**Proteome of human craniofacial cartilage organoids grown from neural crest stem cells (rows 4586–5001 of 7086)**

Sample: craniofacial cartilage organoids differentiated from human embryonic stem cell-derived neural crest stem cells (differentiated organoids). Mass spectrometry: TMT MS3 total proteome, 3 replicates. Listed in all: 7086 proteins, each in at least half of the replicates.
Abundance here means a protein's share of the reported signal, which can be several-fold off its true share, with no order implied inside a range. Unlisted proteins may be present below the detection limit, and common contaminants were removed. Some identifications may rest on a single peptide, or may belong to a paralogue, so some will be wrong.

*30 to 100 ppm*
ABT1 Activator of basal transcription 1 [Q9ULW3]
ACBD7 Acyl-CoA-binding domain-containing protein 7 [Q8N6N7]
ADAM15 Disintegrin and metalloproteinase domain-containing protein 15 [Q13444]
ADAMTS14 A disintegrin and metalloproteinase with thrombospondin motifs 14 [Q8WXS8]
ADAP1 Arf-GAP with dual PH domain-containing protein 1 [O75689]
AGO3 Protein argonaute-3 [Q9H9G7]
AK6 Adenylate kinase isoenzyme 6 [Q9Y3D8]
AMDHD2 N-acetylglucosamine-6-phosphate deacetylase [Q9Y303]
AMPD1 AMP deaminase 1 [P23109]
ANKH Mineralization regulator ANKH [Q9HCJ1]
ANKRD46 Ankyrin repeat domain-containing protein 46 [Q86W74]
AP1B1 AP-1 complex subunit beta-1 [Q10567]
AP3M2 AP-3 complex subunit mu-2 [P53677]
ARFGAP1 ADP-ribosylation factor GTPase-activating protein 1 [Q8N6T3]
ARHGAP32 Rho GTPase-activating protein 32 [A7KAX9]
ARHGEF10L Rho guanine nucleotide exchange factor 10-like protein [Q9HCE6]
ARIH2 E3 ubiquitin-protein ligase ARIH2 [O95376]
ARNT Aryl hydrocarbon receptor nuclear translocator [P27540]
ATG16L1 Autophagy-related protein 16-1 [Q676U5]
ATP10B Phospholipid-transporting ATPase VB [O94823]
ATP6V0A2 V-type proton ATPase 116 kDa subunit a 2 [Q9Y487]
ATPAF1 ATP synthase mitochondrial F1 complex assembly factor 1 [Q5TC12]
ATXN1L Ataxin-1-like [P0C7T5]
B4GALT7 Beta-1,4-galactosyltransferase 7 [Q9UBV7]
BAZ2B Bromodomain adjacent to zinc finger domain protein 2B [Q9UIF8]
BCHE Cholinesterase [P06276]
BIN3 Bridging integrator 3 [Q9NQY0]
BRPF1 Peregrin [P55201]
BTBD2 BTB/POZ domain-containing protein 2 [Q9BX70]
C18orf21 UPF0711 protein C18orf21 [Q32NC0]
C19orf25 UPF0449 protein C19orf25 [Q9UFG5]
C3orf38 Uncharacterized protein C3orf38 [Q5JPI3]
CACTIN Splicing factor Cactin [Q8WUQ7]
CAMKMT Calmodulin-lysine N-methyltransferase [Q7Z624]
CAMSAP3 Calmodulin-regulated spectrin-associated protein 3 [Q9P1Y5]
CAPN7 Calpain-7 [Q9Y6W3]
CAV2 Caveolin-2 [P51636]
CD34 Hematopoietic progenitor cell antigen CD34 [P28906]
CDC34 Ubiquitin-conjugating enzyme E2 R1 [P49427]
CDH13 Cadherin-13 [P55290]
CEP250 Centrosome-associated protein CEP250 [Q9BV73]
CEP350 Centrosome-associated protein 350 [Q5VT06]
CHD9 Chromodomain-helicase-DNA-binding protein 9 [Q3L8U1]
CLCN5 H(+)/Cl(-) exchange transporter 5 [P51795]
CMC4 Cx9C motif-containing protein 4 [P56277]
CMIP C-Maf-inducing protein [Q8IY22]
CNNM3 Metal transporter CNNM3 [Q8NE01]
COA3 Cytochrome c oxidase assembly factor 3 homolog, mitochondrial [Q9Y2R0]
COL16A1 Collagen alpha-1(XVI) chain [Q07092]
COL4A2 Collagen alpha-2(IV) chain [P08572]
COMMD6 COMM domain-containing protein 6 [Q7Z4G1]
COPS8 COP9 signalosome complex subunit 8 [Q99627]
COX17 Cytochrome c oxidase copper chaperone [Q14061]
CPNE5 Copine-5 [Q9HCH3]
CTNNAL1 Alpha-catulin [Q9UBT7]
CXXC1 CXXC-type zinc finger protein 1 [Q9P0U4]
CYTH1 Cytohesin-1 [Q15438]
DAGLB Diacylglycerol lipase-beta [Q8NCG7]
DAPK3 Death-associated protein kinase 3 [O43293]
DDHD2 Triacylglycerol hydrolase DDHD2 [O94830]
DENND5B DENN domain-containing protein 5B [Q6ZUT9]
DHRS3 Short-chain dehydrogenase/reductase 3 [O75911]
DIRAS2 GTP-binding protein Di-Ras2 [Q96HU8]
DLG3 Disks large homolog 3 [Q92796]
DLK1 Protein delta homolog 1 [P80370]
DMAC2 Distal membrane-arm assembly complex protein 2 [Q9NW81]
DTX3L E3 ubiquitin-protein ligase DTX3L [Q8TDB6]
DYNC2LI1 Cytoplasmic dynein 2 light intermediate chain 1 [Q8TCX1]
ECSIT Evolutionarily conserved signaling intermediate in Toll pathway, mitochondrial [Q9BQ95]
ELF2 ETS-related transcription factor Elf-2 [Q15723]
EMC10 ER membrane protein complex subunit 10 [Q5UCC4]
ERCC1 DNA excision repair protein ERCC-1 [P07992]
ERI1 3'-5' exoribonuclease 1 [Q8IV48]
EVA1B Protein eva-1 homolog B [Q9NVM1]
EYA3 Protein phosphatase EYA3 [Q99504]
FAM110B Protein FAM110B [Q8TC76]
FAS Tumor necrosis factor receptor superfamily member 6 [P25445]
FBXO21 F-box only protein 21 [O94952]
FBXW11 F-box/WD repeat-containing protein 11 [Q9UKB1]
FGD4 FYVE, RhoGEF and PH domain-containing protein 4 [Q96M96]
FREM2 FRAS1-related extracellular matrix protein 2 [Q5SZK8]
FXYD1 Phospholemman [O00168]
GFER FAD-linked sulfhydryl oxidase ALR [P55789]
GNG7 Guanine nucleotide-binding protein G(I)/G(S)/G(O) subunit gamma-7 [O60262]
GSTT1 Glutathione S-transferase theta-1 [P30711]
HABP4 Intracellular hyaluronan-binding protein 4 [Q5JVS0]
HEATR5B HEAT repeat-containing protein 5B [Q9P2D3]
HEATR6 HEAT repeat-containing protein 6 [Q6AI08]
HGH1 Protein HGH1 homolog [Q9BTY7]
HRAS GTPase HRas [P01112]
HTRA3 Serine protease HTRA3 [P83110]
HYCC1 Hyccin [Q9BYI3]
IFIT2 Interferon-induced protein with tetratricopeptide repeats 2 [P09913]
INF2 Inverted formin-2 [Q27J81]
INPP4A Inositol polyphosphate-4-phosphatase type I A [Q96PE3]
INTS8 Integrator complex subunit 8 [Q75QN2]
IP6K1 Inositol hexakisphosphate kinase 1 [Q92551]
IQGAP3 Ras GTPase-activating-like protein IQGAP3 [Q86VI3]
IQSEC2 IQ motif and SEC7 domain-containing protein 2 [Q5JU85]
ITGA7 Integrin alpha-7 [Q13683]
ITPK1 Inositol-tetrakisphosphate 1-kinase [Q13572]
JMJD6 Bifunctional arginine demethylase and lysyl-hydroxylase JMJD6 [Q6NYC1]
JUNB Transcription factor JunB [P17275]
KAT6A Histone acetyltransferase KAT6A [Q92794]
KDM1B Lysine-specific histone demethylase 2 [Q8NB78]
KDM6A Lysine-specific demethylase 6A [O15550]
KIF16B Kinesin-like protein KIF16B [Q96L93]
KIFAP3 Kinesin-associated protein 3 [Q92845]
KLHL26 Kelch-like protein 26 [Q53HC5]
KTI12 Protein KTI12 homolog [Q96EK9]
LRP5 Low-density lipoprotein receptor-related protein 5 [O75197]
LRRFIP2 Leucine-rich repeat flightless-interacting protein 2 [Q9Y608]
LYRM7 Complex III assembly factor LYRM7 [Q5U5X0]
MAP2K7 Dual specificity mitogen-activated protein kinase kinase 7 [O14733]
MAVS Mitochondrial antiviral-signaling protein [Q7Z434]
MCRS1 Microspherule protein 1 [Q96EZ8]
MED10 Mediator of RNA polymerase II transcription subunit 10 [Q9BTT4]
MED28 Mediator of RNA polymerase II transcription subunit 28 [Q9H204]
MED30 Mediator of RNA polymerase II transcription subunit 30 [Q96HR3]
MEIS2 Homeobox protein Meis2 [O14770]
MFN1 Mitofusin-1 [Q8IWA4]
MFSD10 Major facilitator superfamily domain-containing protein 10 [Q14728]
MORF4L2 Mortality factor 4-like protein 2 [Q15014]
MPC2 Mitochondrial pyruvate carrier 2 [O95563]
MRPS18B Small ribosomal subunit protein mS40 [Q9Y676]
MT-CO1 Cytochrome c oxidase subunit 1 [P00395]
MT-ND2 NADH-ubiquinone oxidoreductase chain 2 [P03891]
MTM1 Myotubularin [Q13496]
MTMR10 Myotubularin-related protein 10 [Q9NXD2]
MTMR14 Phosphatidylinositol-3,5-bisphosphate 3-phosphatase MTMR14 [Q8NCE2]
MYADM Myeloid-associated differentiation marker [Q96S97]
MYOM2 Myomesin-2 [P54296]
NAT14 Probable N-acetyltransferase 14 [Q8WUY8]
NCAPG2 Condensin-2 complex subunit G2 [Q86XI2]
NCKIPSD NCK-interacting protein with SH3 domain [Q9NZQ3]
NCOA2 Nuclear receptor coactivator 2 [Q15596]
NHERF2 Na(+)/H(+) exchange regulatory cofactor NHE-RF2 [Q15599]
NOA1 Nitric oxide-associated protein 1 [Q8NC60]
NSUN5 28S rRNA (cytosine-C(5))-methyltransferase [Q96P11]
NTMT1 N-terminal Xaa-Pro-Lys N-methyltransferase 1 [Q9BV86]
NUDCD2 NudC domain-containing protein 2 [Q8WVJ2]
OBI1 ORC ubiquitin ligase 1 [Q5W0B1]
P0DOX8 Immunoglobulin lambda-1 light chain
PACC1 Proton-activated chloride channel [Q9H813]
PAFAH2 Platelet-activating factor acetylhydrolase 2, cytoplasmic [Q99487]
PAK5 Serine/threonine-protein kinase PAK 5 [Q9P286]
PANX2 Pannexin-2 [Q96RD6]
PCDHGC3 Protocadherin gamma-C3 [Q9UN70]
PDRG1 p53 and DNA damage-regulated protein 1 [Q9NUG6]
PENK Proenkephalin-A [P01210]
PEX1 Peroxisomal ATPase PEX1 [O43933]
PIGA Phosphatidylinositol N-acetylglucosaminyltransferase subunit A [P37287]
PIGN GPI ethanolamine phosphate transferase 1 [O95427]
PITHD1 PITH domain-containing protein 1 [Q9GZP4]
PLCL1 Inactive phospholipase C-like protein 1 [Q15111]
POMP Proteasome maturation protein [Q9Y244]
POMT1 Protein O-mannosyl-transferase 1 [Q9Y6A1]
PPIP5K1 Inositol hexakisphosphate and diphosphoinositol-pentakisphosphate kinase 1 [Q6PFW1]
PPP2R5C Serine/threonine-protein phosphatase 2A 56 kDa regulatory subunit gamma isoform [Q13362]
PRMT9 Protein arginine N-methyltransferase 9 [Q6P2P2]
PROM1 Prominin-1 [O43490]
PTAR1 Protein prenyltransferase alpha subunit repeat-containing protein 1 [Q7Z6K3]
PTEN Phosphatidylinositol 3,4,5-trisphosphate 3-phosphatase and dual-specificity protein phosphatase PTEN [P60484]
PXMP2 Peroxisomal membrane protein 2 [Q9NR77]
PYCARD Apoptosis-associated speck-like protein containing a CARD [Q9ULZ3]
PYCR3 Pyrroline-5-carboxylate reductase 3 [Q53H96]
RANBP9 Ran-binding protein 9 [Q96S59]
RAP1GAP Rap1 GTPase-activating protein 1 [P47736]
RASAL2 Ras GTPase-activating protein nGAP [Q9UJF2]
RBCK1 RanBP-type and C3HC4-type zinc finger-containing protein 1 [Q9BYM8]
RCC1L RCC1-like G exchanging factor-like protein [Q96I51]
RCOR1 REST corepressor 1 [Q9UKL0]
RETREG3 Reticulophagy regulator 3 [Q86VR2]
RGL2 Ral guanine nucleotide dissociation stimulator-like 2 [O15211]
RHBDD2 Rhomboid domain-containing protein 2 [Q6NTF9]
RMND5A E3 ubiquitin-protein transferase RMND5A [Q9H871]
RNF123 E3 ubiquitin-protein ligase RNF123 [Q5XPI4]
ROMO1 Reactive oxygen species modulator 1 [P60602]
RTL8A Retrotransposon Gag-like protein 8A [Q9BWD3]
SAMD4B Protein Smaug homolog 2 [Q5PRF9]
SC5D Lathosterol oxidase [O75845]
SCRN2 Secernin-2 [Q96FV2]
SELENOO Protein adenylyltransferase SelO, mitochondrial [Q9BVL4]
SGSM3 Small G protein signaling modulator 3 [Q96HU1]
SLC23A2 Solute carrier family 23 member 2 [Q9UGH3]
SLC25A51 Mitochondrial nicotinamide adenine dinucleotide transporter SLC25A51 [Q9H1U9]
SLC35E3 Solute carrier family 35 member E3 [Q7Z769]
SMUG1 Single-strand selective monofunctional uracil DNA glycosylase [Q53HV7]
SNAP23 Synaptosomal-associated protein 23 [O00161]
SNCB Beta-synuclein [Q16143]
SOAT1 Sterol O-acyltransferase 1 [P35610]
SPATA13 Spermatogenesis-associated protein 13 [Q96N96]
SPRYD7 SPRY domain-containing protein 7 [Q5W111]
ST6GALNAC3 Alpha-N-acetylgalactosaminide alpha-2,6-sialyltransferase 3 [Q8NDV1]
STON2 Stonin-2 [Q8WXE9]
SUCO SUN domain-containing ossification factor [Q9UBS9]
SYN3 Synapsin-3 [O14994]
SYNGR3 Synaptogyrin-3 [O43761]
TAF9 Transcription initiation factor TFIID subunit 9 [Q16594]
TBC1D10A TBC1 domain family member 10A [Q9BXI6]
TBC1D22A TBC1 domain family member 22A [Q8WUA7]
TBP TATA-box-binding protein [P20226]
TDRD3 Tudor domain-containing protein 3 [Q9H7E2]
TGFB2 Transforming growth factor beta-2 proprotein [P61812]
THADA tRNA (32-2'-O)-methyltransferase regulator THADA [Q6YHU6]
TIMM10B Mitochondrial import inner membrane translocase subunit Tim10 B [Q9Y5J6]
TJAP1 Tight junction-associated protein 1 [Q5JTD0]
TMCC1 Transmembrane and coiled-coil domains protein 1 [O94876]
TMEM63B Mechanosensitive cation channel TMEM63B [Q5T3F8]
TMEM87B Transmembrane protein 87B [Q96K49]
TOE1 Target of EGR1 protein 1 [Q96GM8]
TOM1L2 TOM1-like protein 2 [Q6ZVM7]
TOMM40L Mitochondrial import receptor subunit TOM40B [Q969M1]
TOR3A Torsin-3A [Q9H497]
TRAPPC11 Trafficking protein particle complex subunit 11 [Q7Z392]
TRIM36 E3 ubiquitin-protein ligase TRIM36 [Q9NQ86]
TRPC4AP Short transient receptor potential channel 4-associated protein [Q8TEL6]
TTI2 TELO2-interacting protein 2 [Q6NXR4]
TXNDC16 Thioredoxin domain-containing protein 16 [Q9P2K2]
TYSND1 Peroxisomal leader peptide-processing protease [Q2T9J0]
UBE2D1 Ubiquitin-conjugating enzyme E2 D1 [P51668]
UBE3B Ubiquitin-protein ligase E3B [Q7Z3V4]
UNG Uracil-DNA glycosylase [P13051]
USE1 Vesicle transport protein USE1 [Q9NZ43]
USP34 Ubiquitin carboxyl-terminal hydrolase 34 [Q70CQ2]
UVRAG UV radiation resistance-associated gene protein [Q9P2Y5]
VAMP3 Vesicle-associated membrane protein 3 [Q15836]
VCPKMT Protein N-lysine methyltransferase METTL21D [Q9H867]
VEZF1 Vascular endothelial zinc finger 1 [Q14119]
WDR45B WD repeat domain phosphoinositide-interacting protein 3 [Q5MNZ6]
WDR74 WD repeat-containing protein 74 [Q6RFH5]
WIZ Protein Wiz [O95785]
YBEY Endoribonuclease YbeY [P58557]
YJU2 Splicing factor YJU2 [Q9BW85]
ZKSCAN8 Zinc finger protein with KRAB and SCAN domains 8 [Q15776]
ZNF292 Zinc finger protein 292 [O60281]
ZNF516 Zinc finger protein 516 [Q92618]
ZNF598 E3 ubiquitin-protein ligase ZNF598 [Q86UK7]
ZNF687 Zinc finger protein 687 [Q8N1G0]

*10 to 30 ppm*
ABCA2 ATP-binding cassette sub-family A member 2 [Q9BZC7]
ABCD4 Lysosomal cobalamin transporter ABCD4 [O14678]
ADAT1 tRNA-specific adenosine deaminase 1 [Q9BUB4]
ALKBH8 tRNA (carboxymethyluridine(34)-5-O)-methyltransferase ALKBH8 [Q96BT7]
AMD1 S-adenosylmethionine decarboxylase proenzyme [P17707]
ANKZF1 tRNA endonuclease ANKZF1 [Q9H8Y5]
ARHGAP23 Rho GTPase-activating protein 23 [Q9P227]
ARL15 ADP-ribosylation factor-like protein 15 [Q9NXU5]
ATG2B Autophagy-related protein 2 homolog B [Q96BY7]
ATG4C Cysteine protease ATG4C [Q96DT6]
ATP6V1G2 V-type proton ATPase subunit G 2 [O95670]
B4GALT1 Beta-1,4-galactosyltransferase 1 [P15291]
BCKDK Branched-chain alpha-ketoacid dehydrogenase kinase [O14874]
BCL7C B-cell CLL/lymphoma 7 protein family member C [Q8WUZ0]
BRAT1 Integrator complex assembly factor BRAT1 [Q6PJG6]
BRSK2 Serine/threonine-protein kinase BRSK2 [Q8IWQ3]
C12orf57 Protein C10 [Q99622]
C2CD4C C2 calcium-dependent domain-containing protein 4C [Q8TF44]
CACUL1 CDK2-associated and cullin domain-containing protein 1 [Q86Y37]
CADM1 Cell adhesion molecule 1 [Q9BY67]
CARD19 Caspase recruitment domain-containing protein 19 [Q96LW7]
CCDC137 Coiled-coil domain-containing protein 137 [Q6PK04]
CDC42EP1 Cdc42 effector protein 1 [Q00587]
CDH6 Cadherin-6 [P55285]
CDR2 Cerebellar degeneration-related protein 2 [Q01850]
CIAO3 Cytosolic iron-sulfur assembly component 3 [Q9H6Q4]
CNTLN Centlein [Q9NXG0]
COL5A3 Collagen alpha-3(V) chain [P25940]
CREB1 Cyclic AMP-responsive element-binding protein 1 [P16220]
CREB5 Cyclic AMP-responsive element-binding protein 5 [Q02930]
CRLF1 Cytokine receptor-like factor 1 [O75462]
CTNND2 Catenin delta-2 [Q9UQB3]
D2HGDH D-2-hydroxyglutarate dehydrogenase, mitochondrial [Q8N465]
DHRS11 Dehydrogenase/reductase SDR family member 11 [Q6UWP2]
DIPK1A Divergent protein kinase domain 1A [Q5T7M9]
DKK3 Dickkopf-related protein 3 [Q9UBP4]
DNPH1 5-hydroxymethyl-dUMP N-hydrolase [O43598]
DYNLT3 Dynein light chain Tctex-type 3 [P51808]
EAPP E2F-associated phosphoprotein [Q56P03]
EED Polycomb protein EED [O75530]
EIF5A2 Eukaryotic translation initiation factor 5A-2 [Q9GZV4]
EVI5L EVI5-like protein [Q96CN4]
FADS3 Fatty acid desaturase 3 [Q9Y5Q0]
FAHD2B Oxaloacetate tautomerase FAHD2B, mitochondrial [Q6P2I3]
FAM117B Protein FAM117B [Q6P1L5]
FAM76B Protein FAM76B [Q5HYJ3]
FAT3 Protocadherin Fat 3 [Q8TDW7]
FDX1 Adrenodoxin, mitochondrial [P10109]
FHIP2A FHF complex subunit HOOK interacting protein 2A [Q5W0V3]
FLCN Folliculin [Q8NFG4]
FRMD5 FERM domain-containing protein 5 [Q7Z6J6]
GAB2 GRB2-associated-binding protein 2 [Q9UQC2]
GBP1 Guanylate-binding protein 1 [P32455]
GFRA1 GDNF family receptor alpha-1 [P56159]
GNPTG N-acetylglucosamine-1-phosphotransferase subunit gamma [Q9UJJ9]
HDAC6 Protein deacetylase HDAC6 [Q9UBN7]
HECW2 E3 ubiquitin-protein ligase HECW2 [Q9P2P5]
HPS5 BLOC-2 complex member HPS5 [Q9UPZ3]
HSCB Iron-sulfur cluster co-chaperone protein HscB [Q8IWL3]
HSD11B2 11-beta-hydroxysteroid dehydrogenase type 2 [P80365]
INTS2 Integrator complex subunit 2 [Q9H0H0]
JTB Protein JTB [O76095]
KAT6B Histone acetyltransferase KAT6B [Q8WYB5]
KDM4B Lysine-specific demethylase 4B [O94953]
KDM5A Lysine-specific demethylase 5A [P29375]
KIAA0513 Uncharacterized protein KIAA0513 [O60268]
KIRREL1 Kin of IRRE-like protein 1 [Q96J84]
KLHL36 Kelch-like protein 36 [Q8N4N3]
LAGE3 EKC/KEOPS complex subunit LAGE3 [Q14657]
LMO7 LIM domain only protein 7 [Q8WWI1]
LY6H Lymphocyte antigen 6H [O94772]
MAPKAP1 Target of rapamycin complex 2 subunit MAPKAP1 [Q9BPZ7]
MED22 Mediator of RNA polymerase II transcription subunit 22 [Q15528]
MEGF8 Multiple epidermal growth factor-like domains protein 8 [Q7Z7M0]
METTL17 Ribosome assembly protein METTL17, mitochondrial [Q9H7H0]
METTL22 Methyltransferase-like protein 22 [Q9BUU2]
MEX3D RNA-binding protein MEX3D [Q86XN8]
MIF4GD MIF4G domain-containing protein [A9UHW6]
MIX23 Protein MIX23 [Q4VC31]
MRPL14 Large ribosomal subunit protein uL14m [Q6P1L8]
MRPS14 Small ribosomal subunit protein uS14m [O60783]
MT-ND5 NADH-ubiquinone oxidoreductase chain 5 [P03915]
MTNAP1 Mitochondrial nucleoid-associated protein 1 [Q9BSJ5]
MTO1 5-taurinomethyluridine-[tRNA] synthase subunit MTO1, mitochondrial [Q9Y2Z2]
MYO9A Unconventional myosin-IXa [B2RTY4]
NAA16 N-alpha-acetyltransferase 16, NatA auxiliary subunit [Q6N069]
NAF1 H/ACA ribonucleoprotein complex non-core subunit NAF1 [Q96HR8]
NFKB1 Nuclear factor NF-kappa-B p105 subunit [P19838]
NFX1 Transcriptional repressor NF-X1 [Q12986]
NOL7 U3 small nucleolar RNA-associated protein NOL7 [Q9UMY1]
NOM1 Nucleolar MIF4G domain-containing protein 1 [Q5C9Z4]
NPNT Nephronectin [Q6UXI9]
NR2C2 Nuclear receptor subfamily 2 group C member 2 [P49116]
NR2F1 COUP transcription factor 1 [P10589]
NSMCE4A Non-structural maintenance of chromosomes element 4 homolog A [Q9NXX6]
OAS3 2'-5'-oligoadenylate synthase 3 [Q9Y6K5]
OPHN1 Oligophrenin-1 [O60890]
ORC6 Origin recognition complex subunit 6 [Q9Y5N6]
OSTM1 Osteopetrosis-associated transmembrane protein 1 [Q86WC4]
PARD6G Partitioning defective 6 homolog gamma [Q9BYG4]
PARP9 Protein mono-ADP-ribosyltransferase PARP9 [Q8IXQ6]
PCYT1A Choline-phosphate cytidylyltransferase A [P49585]
PDCD2L Programmed cell death protein 2-like [Q9BRP1]
PFKFB4 6-phosphofructo-2-kinase/fructose-2,6-bisphosphatase 4 [Q16877]
PIGO GPI ethanolamine phosphate transferase 3, catalytic subunit [Q8TEQ8]
PIK3C2B Phosphatidylinositol 4-phosphate 3-kinase C2 domain-containing subunit beta [O00750]
PLEKHA1 Pleckstrin homology domain-containing family A member 1 [Q9HB21]
POLR2I DNA-directed RNA polymerase II subunit RPB9 [P36954]
POLR3E DNA-directed RNA polymerase III subunit RPC5 [Q9NVU0]
POM121 Nuclear envelope pore membrane protein POM 121 [Q96HA1]
PSEN1 Presenilin-1 [P49768]
PTCD1 Pentatricopeptide repeat-containing protein 1, mitochondrial [O75127]
PTDSS2 Phosphatidylserine synthase 2 [Q9BVG9]
PTX3 Pentraxin-related protein PTX3 [P26022]
RAB43 Ras-related protein Rab-43 [Q86YS6]
RAD1 Cell cycle checkpoint protein RAD1 [O60671]
RAD9A Cell cycle checkpoint control protein RAD9A [Q99638]
RGS6 Regulator of G-protein signaling 6 [P49758]
RIOK1 Serine/threonine-protein kinase RIO1 [Q9BRS2]
RNF139 E3 ubiquitin-protein ligase RNF139 [Q8WU17]
RPUSD2 Pseudouridylate synthase RPUSD2 [Q8IZ73]
RRAS Ras-related protein R-Ras [P10301]
RWDD1 RWD domain-containing protein 1 [Q9H446]
SAP30 Histone deacetylase complex subunit SAP30 [O75446]
SCLY Selenocysteine lyase [Q96I15]
SCYL3 Protein-associating with the carboxyl-terminal domain of ezrin [Q8IZE3]
SDK1 Protein sidekick-1 [Q7Z5N4]
SENP6 Sentrin-specific protease 6 [Q9GZR1]
SERPINB8 Serpin B8 [P50452]
SIDT2 SID1 transmembrane family member 2 [Q8NBJ9]
SIX5 Homeobox protein SIX5 [Q8N196]
SLC25A46 Mitochondrial outer membrane protein SLC25A46 [Q96AG3]
SMAP1 Stromal membrane-associated protein 1 [Q8IYB5]
SMCR8 Guanine nucleotide exchange protein SMCR8 [Q8TEV9]
SMYD2 N-lysine methyltransferase SMYD2 [Q9NRG4]
SNRPE Small nuclear ribonucleoprotein E [P62304]
SPIRE1 Protein spire homolog 1 [Q08AE8]
SPPL2B Signal peptide peptidase-like 2B [Q8TCT7]
SRA1 Steroid receptor RNA activator 1 [Q9HD15]
SRCIN1 SRC kinase signaling inhibitor 1 [Q9C0H9]
SRXN1 Sulfiredoxin-1 [Q9BYN0]
STARD13 StAR-related lipid transfer protein 13 [Q9Y3M8]
TARBP2 RISC-loading complex subunit TARBP2 [Q15633]
TBC1D7 TBC1 domain family member 7 [Q9P0N9]
TCF7L2 Transcription factor 7-like 2 [Q9NQB0]
TDP2 Tyrosyl-DNA phosphodiesterase 2 [O95551]
TEAD3 Transcriptional enhancer factor TEF-5 [Q99594]
TFAP4 Transcription factor AP-4 [Q01664]
TFE3 Transcription factor E3 [P19532]
TIMM29 Mitochondrial import inner membrane translocase subunit Tim29 [Q9BSF4]
TM7SF3 Transmembrane 7 superfamily member 3 [Q9NS93]
TMEM38B Trimeric intracellular cation channel type B [Q9NVV0]
TMT1B Thiol S-methyltransferase TMT1B [Q6UX53]
TRIL TLR4 interactor with leucine rich repeats [Q7L0X0]
TRIM47 E3 ubiquitin-protein ligase TRIM47 [Q96LD4]
TRIM5 Tripartite motif-containing protein 5 [Q9C035]
TSC22D3 TSC22 domain family protein 3 [Q99576]
TSPYL1 Testis-specific Y-encoded-like protein 1 [Q9H0U9]
TUBGCP4 Gamma-tubulin complex component 4 [Q9UGJ1]
TUT1 Speckle targeted PIP5K1A-regulated poly(A) polymerase [Q9H6E5]
TVP23B Golgi apparatus membrane protein TVP23 homolog B [Q9NYZ1]
TXN2 Thioredoxin, mitochondrial [Q99757]
TXNL4B Thioredoxin-like protein 4B [Q9NX01]
UBAC1 Ubiquitin-associated domain-containing protein 1 [Q9BSL1]
USP3 Ubiquitin carboxyl-terminal hydrolase 3 [Q9Y6I4]
WASHC2C WASH complex subunit 2C [Q9Y4E1]
WDR17 WD repeat-containing protein 17 [Q8IZU2]
WDR5 WD repeat-containing protein 5 [P61964]
WIPF2 WAS/WASL-interacting protein family member 2 [Q8TF74]
WRN Bifunctional 3'-5' exonuclease/ATP-dependent helicase WRN [Q14191]
YIF1B Protein YIF1B [Q5BJH7]
ZFAND1 AN1-type zinc finger protein 1 [Q8TCF1]
ZNF281 Zinc finger protein 281 [Q9Y2X9]
ZNF384 Zinc finger protein 384 [Q8TF68]
ZNF592 Zinc finger protein 592 [Q92610]
ZNF768 Zinc finger protein 768 [Q9H5H4]
ZSWIM8 Zinc finger SWIM domain-containing protein 8 [A7E2V4]